## Arabidopsis thaliana EMB2369, Leucine--tRNA ligase, chloroplastic/mitochondrial [Q9XEA0]

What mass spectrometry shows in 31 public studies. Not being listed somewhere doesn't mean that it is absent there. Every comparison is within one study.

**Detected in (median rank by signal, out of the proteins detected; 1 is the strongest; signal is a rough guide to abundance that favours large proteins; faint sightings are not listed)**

seedling | no. 1600 of 4700 (11 studies, middle half 1500 to 2200)
leaf epidermis (Arabidopsis thaliana with Fusarium graminearum) | no. 1500 of 3600 (1 study)
rosette | no. 1600 of 3800 (3 studies, 1200 to 1600)
leaf | no. 1400 of 2800 (7 studies, 870 to 1900)
leaf epidermis | no. 1700 of 3700 (1 study)
whole plant | no. 2100 of 4600 (5 studies, 1700 to 4200)
shoot | no. 2100 of 4100 (4 studies, 780 to 3000)

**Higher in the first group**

24 h white light vs 0 h (etiolated) [whole seedlings of Arabidopsis thaliana Col-0 grown 3 days in the dark]: 3.6x (n=3)
48 h white light vs 0 h (etiolated) [whole seedlings of Arabidopsis thaliana Col-0 grown 3 days in the dark]: 5.4x (n=3)
72 h white light vs 0 h (etiolated) [whole seedlings of Arabidopsis thaliana Col-0 grown 3 days in the dark]: 7.2x (n=3)
96 h white light vs 0 h (etiolated) [whole seedlings of Arabidopsis thaliana Col-0 grown 3 days in the dark]: 6.2x (n=3)

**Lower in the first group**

150 mM NaCl for 2 days vs untreated, in Col-0 [seedlings of Arabidopsis thaliana Col-0]: 1.9x (n=3)
nitrogen starvation vs control with nitrogen [Arabidopsis thaliana Col-0 plants]: 1.5x (n=4)
nitrogen starvation vs control with nitrogen, in atg5 knockout [Arabidopsis thaliana plants]: 2.6x (n=4)
nitrogen starvation vs control with nitrogen, in atg7 knockout [Arabidopsis thaliana plants]: 3.4x (n=4)
nitrogen starvation vs control with nitrogen, in atg8 nine-gene mutant [Arabidopsis thaliana plants]: 2.3x (n=4)